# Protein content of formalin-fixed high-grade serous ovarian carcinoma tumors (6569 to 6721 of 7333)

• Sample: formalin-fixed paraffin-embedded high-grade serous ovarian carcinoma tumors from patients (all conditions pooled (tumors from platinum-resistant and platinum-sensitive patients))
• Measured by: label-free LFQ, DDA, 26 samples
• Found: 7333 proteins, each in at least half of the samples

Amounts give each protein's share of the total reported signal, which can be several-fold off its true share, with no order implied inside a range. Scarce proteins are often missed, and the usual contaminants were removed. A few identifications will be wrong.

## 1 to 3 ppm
A0A0G2JRQ6 (Ig-like domain-containing protein); ACTR5 (Actin-related protein 5); AP4M1 (AP-4 complex subunit mu-1); ARG1 (Arginase-1); ARHGAP30 (Rho GTPase-activating protein 30); ARL6IP6 (ADP-ribosylation factor-like protein 6-interacting protein 6); ATP1A3 (Sodium/potassium-transporting ATPase subunit alpha-3); B3GALT6 (Beta-1,3-galactosyltransferase 6); BTD (Biotinidase).
C18orf21 (UPF0711 protein C18orf21); C1orf226 (Uncharacterized protein C1orf226); C5orf24 (UPF0461 protein C5orf24); CALB1 (Calbindin); CALHM5 (Calcium homeostasis modulator protein 5); CAMK1 (Calcium/calmodulin-dependent protein kinase type 1); CAMSAP1 (Calmodulin-regulated spectrin-associated protein 1); CBX2 (Chromobox protein homolog 2); CCDC117 (Coiled-coil domain-containing protein 117).
CDC37L1 (Hsp90 co-chaperone Cdc37-like 1); CDC42BPG (Serine/threonine-protein kinase MRCK gamma); CDK5RAP1 (Mitochondrial tRNA methylthiotransferase CDK5RAP1); CEBPD (CCAAT/enhancer-binding protein delta); CENPA (Histone H3-like centromeric protein A); CHD7 (Chromodomain-helicase-DNA-binding protein 7); CORO2B (Coronin-2B); COX19 (Cytochrome c oxidase assembly protein COX19); CPZ (Carboxypeptidase Z).
DHRS2 (Dehydrogenase/reductase SDR family member 2, mitochondrial); DHRSX (Polyprenol dehydrogenase); DMXL2 (DmX-like protein 2); DNAJC30 (DnaJ homolog subfamily C member 30, mitochondrial); DOK3 (Docking protein 3); EPN3 (Epsin-3); ERBB3 (Receptor tyrosine-protein kinase erbB-3); ERCC6 (DNA excision repair protein ERCC-6); FAM171A2 (Protein FAM171A2).
FAR1 (Fatty acyl-CoA reductase 1); FASTKD1 (FAST kinase domain-containing protein 1, mitochondrial); FBXW9 (F-box/WD repeat-containing protein 9); FIG4 (Polyphosphoinositide phosphatase); FNDC1 (Fibronectin type III domain-containing protein 1); FRZB (Secreted frizzled-related protein 3); GINS2 (DNA replication complex GINS protein PSF2); GPR180 (Integral membrane protein GPR180); GPRIN1 (G protein-regulated inducer of neurite outgrowth 1).
GRB14 (Growth factor receptor-bound protein 14); GSTA2 (Glutathione S-transferase A2); GSTM4 (Glutathione S-transferase Mu 4); GTPBP2 (GTP-binding protein 2); HAUS1 (HAUS augmin-like complex subunit 1); HERC6 (Probable E3 ubiquitin-protein ligase HERC6); HSDL1 (Inactive hydroxysteroid dehydrogenase-like protein 1); HSPA1L (Heat shock 70 kDa protein 1-like); ICAM3 (Intercellular adhesion molecule 3).
IFRD1 (Interferon-related developmental regulator 1); IGHV1-46 (Immunoglobulin heavy variable 1-46); IGHV4-39 (Immunoglobulin heavy variable 4-39); IQGAP3 (Ras GTPase-activating-like protein IQGAP3); JUN (Transcription factor Jun); KBTBD4 (Kelch repeat and BTB domain-containing protein 4); KCTD1 (BTB/POZ domain-containing protein KCTD1); KCTD5 (BTB/POZ domain-containing protein KCTD5); KDM4B (Lysine-specific demethylase 4B).
KDM5B (Lysine-specific demethylase 5B); KLK5 (Kallikrein-5); KMT2B (Histone-lysine N-methyltransferase 2B); KTI12 (Protein KTI12 homolog); LIMK1 (LIM domain kinase 1); LMTK2 (Serine/threonine-protein kinase LMTK2); LPIN2 (Phosphatidate phosphatase LPIN2); LYRM7 (Complex III assembly factor LYRM7); MAFF (Transcription factor MafF).
MAN2B2 (Epididymis-specific alpha-mannosidase); MAPT (Microtubule-associated protein tau); MED31 (Mediator of RNA polymerase II transcription subunit 31); MGAT4A (Alpha-1,3-mannosyl-glycoprotein 4-beta-N-acetylglucosaminyltransferase A); MKLN1 (Muskelin); MRPL35 (Large ribosomal subunit protein bL35m); MUTYH (Adenine DNA glycosylase); N4BP1 (NEDD4-binding protein 1); NAA16 (N-alpha-acetyltransferase 16, NatA auxiliary subunit).
NAAA (N-acylethanolamine-hydrolyzing acid amidase); NCKIPSD (NCK-interacting protein with SH3 domain); NCOA1 (Nuclear receptor coactivator 1); NOA1 (Nitric oxide-associated protein 1); NRDE2 (Nuclear exosome regulator NRDE2); NRGN (Neurogranin); OMD (Osteomodulin); P4HTM (Transmembrane prolyl 4-hydroxylase); PAN2 (PAN2-PAN3 deadenylation complex catalytic subunit PAN2).
PARP2 (Poly [ADP-ribose] polymerase 2); PDCL (Phosducin-like protein); PDE4D (3',5'-cyclic-AMP phosphodiesterase 4D); PHF10 (PHD finger protein 10); PIGR (Polymeric immunoglobulin receptor); PIK3C2B (Phosphatidylinositol 4-phosphate 3-kinase C2 domain-containing subunit beta); PLA2G4B (Cytosolic phospholipase A2 beta); POLR3D (DNA-directed RNA polymerase III subunit RPC4); PPP1R16A (Protein phosphatase 1 regulatory subunit 16A).
PSTPIP2 (Proline-serine-threonine phosphatase-interacting protein 2); PTPN13 (Tyrosine-protein phosphatase non-receptor type 13); PTPRE (Receptor-type tyrosine-protein phosphatase epsilon); PYROXD2 (Pyridine nucleotide-disulfide oxidoreductase domain-containing protein 2); R3HDM1 (R3H domain-containing protein 1); RABGAP1L (Rab GTPase-activating protein 1-like); RAPGEF6 (Rap guanine nucleotide exchange factor 6); RBL2 (Retinoblastoma-like protein 2); RGS19 (Regulator of G-protein signaling 19).
RMDN2 (Regulator of microtubule dynamics protein 2); RPL22L1 (Ribosomal protein eL22-like); RPS6KA5 (Ribosomal protein S6 kinase alpha-5); RWDD4 (RWD domain-containing protein 4); SAA1 (Serum amyloid A-1 protein); SBF2 (Myotubularin-related protein 13); SDC2 (Syndecan-2); SDHAF2 (Succinate dehydrogenase assembly factor 2, mitochondrial); SEMA3C (Semaphorin-3C).
SETX (Probable helicase senataxin); SGCB (Beta-sarcoglycan); SH2B1 (SH2B adapter protein 1); SMOC2 (SPARC-related modular calcium-binding protein 2); SOWAHC (Ankyrin repeat domain-containing protein SOWAHC); SP140 (Nuclear body protein SP140); SPATA13 (Spermatogenesis-associated protein 13); SRPX (Sushi repeat-containing protein SRPX); SSH1 (Protein phosphatase Slingshot homolog 1).
STX1A (Syntaxin-1A); SVBP (Small vasohibin-binding protein); TAGLN3 (Transgelin-3); TCEAL1 (Transcription elongation factor A protein-like 1); TFDP1 (Transcription factor Dp-1); TMEM126B (Complex I assembly factor TMEM126B, mitochondrial); TMEM132A (Transmembrane protein 132A); TMSB15B/TMSB15A (Thymosin beta-15B); TOMM7 (Mitochondrial import receptor subunit TOM7 homolog).
TONSL (Tonsoku-like protein); TRAF1 (TNF receptor-associated factor 1); TSC22D3 (TSC22 domain family protein 3); TTC21B (Tetratricopeptide repeat protein 21B); TTC39B (Tetratricopeptide repeat protein 39B); TTC9 (Tetratricopeptide repeat protein 9A); UNC13D (Protein unc-13 homolog D); UPRT (Uracil phosphoribosyltransferase homolog); USF1 (Upstream stimulatory factor 1).
WDR45 (WD repeat domain phosphoinositide-interacting protein 4); YY2 (Transcription factor YY2); ZAP70 (Tyrosine-protein kinase ZAP-70); ZC3H8 (Zinc finger CCCH domain-containing protein 8); ZFYVE21 (Zinc finger FYVE domain-containing protein 21); ZNF292 (Zinc finger protein 292); ZNF330 (Zinc finger protein 330); ZNF609 (Zinc finger protein 609); ZNF768 (Zinc finger protein 768).